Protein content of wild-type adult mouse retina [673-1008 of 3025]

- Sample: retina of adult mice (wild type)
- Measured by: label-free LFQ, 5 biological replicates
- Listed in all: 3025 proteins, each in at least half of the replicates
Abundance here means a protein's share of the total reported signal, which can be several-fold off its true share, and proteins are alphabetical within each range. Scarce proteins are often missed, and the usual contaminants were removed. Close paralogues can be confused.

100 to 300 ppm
gene	protein
Abhd14b	Putative protein-lysine deacylase ABHD14B
Ablim1	Actin-binding LIM protein 1
Acaa1a/Acaa1b	3-ketoacyl-CoA thiolase A, peroxisomal
Acat2	Acetyl-CoA acetyltransferase, cytosolic
Aco1	Cytoplasmic aconitate hydratase
Acsl6	Long-chain-fatty-acid--CoA ligase 6
Actr1b	Beta-centractin
Actr2	Actin-related protein 2
Actr3	Actin-related protein 3
Acyp1	Acylphosphatase-1
Add3	Gamma-adducin
Afdn	Afadin
Agpat3	1-acyl-sn-glycerol-3-phosphate acyltransferase gamma
Aimp1	Aminoacyl tRNA synthase complex-interacting multifunctional protein 1
Ak4	Adenylate kinase 4, mitochondrial
Aldh1l1	Cytosolic 10-formyltetrahydrofolate dehydrogenase
Aldh6a1	Methylmalonate-semialdehyde/malonate-semialdehyde dehydrogenase [acylating], mitochondrial
Aldh7a1	Alpha-aminoadipic semialdehyde dehydrogenase
Aldh9a1	4-trimethylaminobutyraldehyde dehydrogenase
Ank3	Ankyrin-3
Anp32b	Acidic leucine-rich nuclear phosphoprotein 32 family member B
Anxa6	Annexin A6
Ap3b2	AP-3 complex subunit beta-2
Ap3d1	AP-3 complex subunit delta-1
Apex1	DNA repair nuclease/redox regulator APEX1
Apoa1	Apolipoprotein A-I
Arcn1	Coatomer subunit delta
Arhgap1	Rho GTPase-activating protein 1
Arpc1a	Actin-related protein 2/3 complex subunit 1A
Arpc4	Actin-related protein 2/3 complex subunit 4
Atic	Bifunctional purine biosynthesis protein ATIC
Atox1	Copper transport protein ATOX1
Atp1b3	Sodium/potassium-transporting ATPase subunit beta-3
Atp2b4	Plasma membrane calcium-transporting ATPase 4
Atp5f1e	ATP synthase F(1) complex subunit epsilon, mitochondrial
Atp5if1	ATPase inhibitor, mitochondrial
Atp6v0d1	V-type proton ATPase subunit d 1
Atp6v1c1	V-type proton ATPase subunit C 1
Atp6v1f	V-type proton ATPase subunit F
Bclaf1	Bcl-2-associated transcription factor 1
Bdh1	D-beta-hydroxybutyrate dehydrogenase, mitochondrial
Ca14	Carbonic anhydrase 14
Cacybp	Calcyclin-binding protein
Cadm3	Cell adhesion molecule 3
Calu	Calumenin
Camkv	CaM kinase-like vesicle-associated protein
Caprin1	Caprin-1
Caskin1	Caskin-1
Ccar1	Cell division cycle and apoptosis regulator protein 1
Cdc37	Hsp90 co-chaperone Cdc37
Cdc5l	Cell division cycle 5-like protein
Cdh2	Cadherin-2
Cdkn1b	Cyclin-dependent kinase inhibitor 1B
Cds2	Phosphatidate cytidylyltransferase 2
Celf2	CUGBP Elav-like family member 2
Cend1	Cell cycle exit and neuronal differentiation protein 1
Chchd3	MICOS complex subunit Mic19
Chtop	Chromatin target of PRMT1 protein
Clasp2	CLIP-associating protein 2
Cmas	N-acylneuraminate cytidylyltransferase
Cnga1	Cyclic nucleotide-gated channel alpha-1
Cnrip1	CB1 cannabinoid receptor-interacting protein 1
Cops2	COP9 signalosome complex subunit 2
Cops8	COP9 signalosome complex subunit 8
Cpsf6	Cleavage and polyadenylation specificity factor subunit 6
Crk	Adapter molecule crk
Crygs	Gamma-crystallin S
Cryz	Quinone oxidoreductase
Ctbp2	C-terminal-binding protein 2
Cttn	Src substrate cortactin
Cul3	Cullin-3
Cyb5b	Cytochrome b5 type B
Dars1	Aspartate--tRNA ligase, cytoplasmic
Dazap1	DAZ-associated protein 1
Dbnl	Drebrin-like protein
Dcps	m7GpppX diphosphatase
Ddb1	DNA damage-binding protein 1
Ddx42	ATP-dependent RNA helicase DDX42
Ddx46	Probable ATP-dependent RNA helicase DDX46
Ddx6	Probable ATP-dependent RNA helicase DDX6
Dhx15	ATP-dependent RNA helicase DHX15
Dlg1	Disks large homolog 1
Dmxl2	DmX-like protein 2
Dnaja2	DnaJ homolog subfamily A member 2
Dnajc5	DnaJ homolog subfamily C member 5
Dnajc6	Auxilin
Dnm1l	Dynamin-1-like protein
Dync1i2	Cytoplasmic dynein 1 intermediate chain 2
Dynll2	Dynein light chain 2, cytoplasmic
Eef1d	Elongation factor 1-delta
Eif2s3x	Eukaryotic translation initiation factor 2 subunit 3, X-linked
Eif3a	Eukaryotic translation initiation factor 3 subunit A
Eif4a2	Eukaryotic initiation factor 4A-II
Elob	Elongin-B
Erlin2	Erlin-2
Esd	S-formylglutathione hydrolase
Fabp3	Fatty acid-binding protein, heart
Fam162a	Protein FAM162A
Fam98b	Protein FAM98B
Farsa	Phenylalanine--tRNA ligase alpha subunit
Farsb	Phenylalanine--tRNA ligase beta subunit
Fdps	Farnesyl pyrophosphate synthase
Flna	Filamin-A
Ftl1	Ferritin light chain 1
Gap43	Neuromodulin
Gars1	Glycine--tRNA ligase
Gbe1	1,4-alpha-glucan-branching enzyme
Glyr1	Cytokine-like nuclear factor N-PAC
Gmps	GMP synthase [glutamine-hydrolyzing]
Gnai2	Guanine nucleotide-binding protein G(i) subunit alpha-2
Gnb2	Guanine nucleotide-binding protein G(I)/G(S)/G(T) subunit beta-2
Gnb3	Guanine nucleotide-binding protein G(I)/G(S)/G(T) subunit beta-3
Gprin1	G protein-regulated inducer of neurite outgrowth 1
Gpx4	Phospholipid hydroperoxide glutathione peroxidase GPX4
Grhpr	Glyoxylate reductase/hydroxypyruvate reductase
Grpel1	GrpE protein homolog 1, mitochondrial
Gsta4	Glutathione S-transferase A4
Gtpbp1	GTP-binding protein 1
Hacd3	Very-long-chain (3R)-3-hydroxyacyl-CoA dehydratase 3
Hadh	Hydroxyacyl-coenzyme A dehydrogenase, mitochondrial
Hadha	Trifunctional enzyme subunit alpha, mitochondrial
Hadhb	Trifunctional enzyme subunit beta, mitochondrial
Hagh	Hydroxyacylglutathione hydrolase, mitochondrial
Hdgfl2	Hepatoma-derived growth factor-related protein 2
Hibch	3-hydroxyisobutyryl-CoA hydrolase, mitochondrial
Hmgb3	High mobility group protein B3
Hmgcs1	Hydroxymethylglutaryl-CoA synthase, cytoplasmic
Hmgn1	Non-histone chromosomal protein HMG-14
Hmgn2	Non-histone chromosomal protein HMG-17
Hmgn5	High mobility group nucleosome-binding domain-containing protein 5
Hnrnpll	Heterogeneous nuclear ribonucleoprotein L-like
Hnrnpul1	Heterogeneous nuclear ribonucleoprotein U-like protein 1
Hsbp1	Heat shock factor-binding protein 1
Hsd17b12	Very-long-chain 3-oxoacyl-CoA reductase
Hspg2	Basement membrane-specific heparan sulfate proteoglycan core protein
Htatsf1	17S U2 SnRNP complex component HTATSF1
Ilf2	Interleukin enhancer-binding factor 2
Impdh2	Inosine-5'-monophosphate dehydrogenase 2
Iqsec3	IQ motif and SEC7 domain-containing protein 3
Kcnb1	Potassium voltage-gated channel subfamily B member 1
Khdrbs3	KH domain-containing, RNA-binding, signal transduction-associated protein 3
Kif21a	Kinesin-like protein KIF21A
Kras	GTPase KRas
Ktn1	Kinectin
Lamb2	Laminin subunit beta-2
Lgalsl	Galectin-related protein
Lima1	LIM domain and actin-binding protein 1
Lin7c	Protein lin-7 homolog C
Lonp1	Lon protease homolog, mitochondrial
Lrrc59	Leucine-rich repeat-containing protein 59
Luc7l3	Luc7-like protein 3
Lyar	Cell growth-regulating nucleolar protein
Lypla2	Acyl-protein thioesterase 2
Madd	MAP kinase-activating death domain protein
Magoh/Magohb	Protein mago nashi homolog
Map2k1	Dual specificity mitogen-activated protein kinase kinase 1
Map7	Ensconsin
Mapk1	Mitogen-activated protein kinase 1
Mapre2	Microtubule-associated protein RP/EB family member 2
Marf1	Meiosis regulator and mRNA stability factor 1
Me2	NAD-dependent malic enzyme, mitochondrial
Mta2	Metastasis-associated protein MTA2
Mtatp8	ATP synthase F(0) complex subunit 8
Myh14	Myosin-14
Myl6	Myosin light polypeptide 6
Myo6	Unconventional myosin-VI
Naca	Nascent polypeptide-associated complex subunit alpha, muscle-specific form
Nap1l4	Nucleosome assembly protein 1-like 4
Napa	Alpha-soluble NSF attachment protein
Nars1	Asparagine--tRNA ligase, cytoplasmic
Ncoa5	Nuclear receptor coactivator 5
Ndufa13	NADH dehydrogenase [ubiquinone] 1 alpha subcomplex subunit 13
Ndufa2	NADH dehydrogenase [ubiquinone] 1 alpha subcomplex subunit 2
Ndufa7	NADH dehydrogenase [ubiquinone] 1 alpha subcomplex subunit 7
Ndufb4	NADH dehydrogenase [ubiquinone] 1 beta subcomplex subunit 4
Ndufb8	NADH dehydrogenase [ubiquinone] 1 beta subcomplex subunit 8, mitochondrial
Ndufb9	NADH dehydrogenase [ubiquinone] 1 beta subcomplex subunit 9
Ndufc2	NADH dehydrogenase [ubiquinone] 1 subunit C2
Ndufs3	NADH dehydrogenase [ubiquinone] iron-sulfur protein 3, mitochondrial
Ndufs4	NADH dehydrogenase [ubiquinone] iron-sulfur protein 4, mitochondrial
Ndufs5	NADH dehydrogenase [ubiquinone] iron-sulfur protein 5
Ndufs8	NADH dehydrogenase [ubiquinone] iron-sulfur protein 8, mitochondrial
Nebl	LIM zinc-binding domain-containing Nebulette
Nefl	Neurofilament light polypeptide
Nherf1	Na(+)/H(+) exchange regulatory cofactor NHE-RF1
Nipsnap2	Protein NipSnap homolog 2
Ntm	Neurotrimin
Ola1	Obg-like ATPase 1
Otub1	Ubiquitin thioesterase OTUB1
Pabpn1	Polyadenylate-binding protein 2
Pafah1b3	Platelet-activating factor acetylhydrolase IB subunit alpha1
Palm	Paralemmin-1
Pals2	Protein PALS2
Pc	Pyruvate carboxylase, mitochondrial
Pclo	Protein piccolo
Pdcd6ip	Programmed cell death 6-interacting protein
Pdhx	Pyruvate dehydrogenase protein X component, mitochondrial
Pdia6	Protein disulfide-isomerase A6
Pgrmc1	Membrane-associated progesterone receptor component 1
Phpt1	14 kDa phosphohistidine phosphatase
Pin1	Peptidyl-prolyl cis-trans isomerase NIMA-interacting 1
Pitpnm1	Membrane-associated phosphatidylinositol transfer protein 1
Pnn	Pinin
Poldip3	Polymerase delta-interacting protein 3
Ppm1a	Protein phosphatase 1A
Ppm1h	Protein phosphatase 1H
Ppme1	Protein phosphatase methylesterase 1
Prdx3	Thioredoxin-dependent peroxide reductase, mitochondrial
Prkacb	cAMP-dependent protein kinase catalytic subunit beta
Prkca	Protein kinase C alpha type
Prkcsh	Glucosidase 2 subunit beta
Prpf8	Pre-mRNA-processing-splicing factor 8
Prps1	Ribose-phosphate pyrophosphokinase 1
Psma6	Proteasome subunit alpha type-6
Psmb1	Proteasome subunit beta type-1
Psmb7	Proteasome subunit beta type-7
Psmc1	26S proteasome regulatory subunit 4
Psmc2	26S proteasome regulatory subunit 7
Psmc3	26S proteasome regulatory subunit 6A
Psmc5	26S proteasome regulatory subunit 8
Psmc6	26S proteasome regulatory subunit 10B
Psmd1	26S proteasome non-ATPase regulatory subunit 1
Psmd11	26S proteasome non-ATPase regulatory subunit 11
Psmd2	26S proteasome non-ATPase regulatory subunit 2
Psmd4	26S proteasome non-ATPase regulatory subunit 4
Ptbp1	Polypyrimidine tract-binding protein 1
Ptpn11	Tyrosine-protein phosphatase non-receptor type 11
Puf60	Poly(U)-binding-splicing factor PUF60
Pycr3	Pyrroline-5-carboxylate reductase 3
Rab11b	Ras-related protein Rab-11B
Rab1b	Ras-related protein Rab-1B
Rab7a	Ras-related protein Rab-7a
Rad23b	UV excision repair protein RAD23 homolog B
Ranbp1	Ran-specific GTPase-activating protein
Ranbp3	Ran-binding protein 3
Rbm8a	RNA-binding protein 8A
Rbp1	Retinol-binding protein 1
Rcc1	Regulator of chromosome condensation
Rcn2	Reticulocalbin-2
Rdh12	Retinol dehydrogenase 12
Reep6	Receptor expression-enhancing protein 6
Rgs9	Regulator of G-protein signaling 9
Rgs9bp	Regulator of G-protein signaling 9-binding protein
Rho	Rhodopsin
Rida	2-iminobutanoate/2-iminopropanoate deaminase
Rnps1	RNA-binding protein with serine-rich domain 1
Rpap3	RNA polymerase II-associated protein 3
Rpl10/Rpl10l	Large ribosomal subunit protein uL16
Rpl11	Large ribosomal subunit protein uL5
Rpl19	Large ribosomal subunit protein eL19
Rpl22	Large ribosomal subunit protein eL22
Rpl24	Large ribosomal subunit protein eL24
Rpl27a	Large ribosomal subunit protein uL15
Rpl28	Large ribosomal subunit protein eL28
Rpl29	Large ribosomal subunit protein eL29
Rpl30	Large ribosomal subunit protein eL30
Rpl31	Large ribosomal subunit protein eL31
Rpl32	Large ribosomal subunit protein eL32
Rpl35	Large ribosomal subunit protein uL29
Rprd1b	Regulation of nuclear pre-mRNA domain-containing protein 1B
Rps10	Small ribosomal subunit protein eS10
Rps12	Small ribosomal subunit protein eS12
Rps14	Small ribosomal subunit protein uS11
Rps15a	Small ribosomal subunit protein uS8
Rps21	Small ribosomal subunit protein eS21
Rps23	Small ribosomal subunit protein uS12
Rps24	Small ribosomal subunit protein eS24
Rps28	Small ribosomal subunit protein eS28
Rps5	Small ribosomal subunit protein uS7
Rps9	Small ribosomal subunit protein uS4
Rtn3	Reticulon-3
RTRAF	RNA transcription, translation and transport factor protein
Ruvbl1	RuvB-like 1
Ruvbl2	RuvB-like 2
Sars1	Serine--tRNA ligase, cytoplasmic
Selenbp1/Selenbp2	Methanethiol oxidase
Septin2	Septin-2
Septin3	Neuronal-specific septin-3
Septin6	Septin-6
Sf3a3	Splicing factor 3A subunit 3
Sf3b3	Splicing factor 3B subunit 3
Sgta	Small glutamine-rich tetratricopeptide repeat-containing protein alpha
Skp1	S-phase kinase-associated protein 1
Slc16a1	Monocarboxylate transporter 1
Slc1a2	Excitatory amino acid transporter 2
Slc4a10	Sodium-driven chloride bicarbonate exchanger
Smarca5	SWI/SNF-related matrix-associated actin-dependent regulator of chromatin subfamily A member 5
Snca	Alpha-synuclein
Snd1	Staphylococcal nuclease domain-containing protein 1
Snrnp200	U5 small nuclear ribonucleoprotein 200 kDa helicase
Snrpa	U1 small nuclear ribonucleoprotein A
Snrpf	Small nuclear ribonucleoprotein F
Sntb1	Beta-1-syntrophin
Snw1	SNW domain-containing protein 1
Snx1	Sorting nexin-1
Son	Protein SON
Spr	Sepiapterin reductase
Srp54	Signal recognition particle subunit SRP54
Srrt	Serrate RNA effector molecule homolog
Srsf10	Serine/arginine-rich splicing factor 10
Srsf5	Serine/arginine-rich splicing factor 5
Stmn1	Stathmin
Sumo2	Small ubiquitin-related modifier 2
Supt5h	Transcription elongation factor SPT5
Syp	Synaptophysin
Tbx2	T-box transcription factor TBX2
Tceal3	Transcription elongation factor A protein-like 3
Tcerg1	Transcription elongation regulator 1
Tf	Serotransferrin
Tfam	Transcription factor A, mitochondrial
Tmsb10	Thymosin beta-10
Tmsb4x	Thymosin beta-4
Tom1l2	TOM1-like protein 2
Tpd52	Tumor protein D52
Tpm1/Tpm2	Tropomyosin alpha-1 chain
Tppp3	Tubulin polymerization-promoting protein family member 3
Tpt1	Translationally-controlled tumor protein
Tra2b	Transformer-2 protein homolog beta
Tuba4a	Tubulin alpha-4A chain
Txn	Thioredoxin
Txnl1	Thioredoxin-like protein 1
U2af1	Splicing factor U2AF 35 kDa subunit
U2af2	Splicing factor U2AF 65 kDa subunit
Ube2v2	Ubiquitin-conjugating enzyme E2 variant 2
Ubqln1	Ubiquilin-1
Upf1	Regulator of nonsense transcripts 1
Uqcrh	Cytochrome b-c1 complex subunit 6, mitochondrial
Uqcrq	Cytochrome b-c1 complex subunit 8
Vapb	Vesicle-associated membrane protein-associated protein B
Vars1	Valine--tRNA ligase
Vat1l	Synaptic vesicle membrane protein VAT-1 homolog-like
Vcl	Vinculin
Wars1	Tryptophan--tRNA ligase, cytoplasmic
Ybx1	Y-box-binding protein 1
Zfr	Zinc finger RNA-binding protein
Znf512	Zinc finger protein 512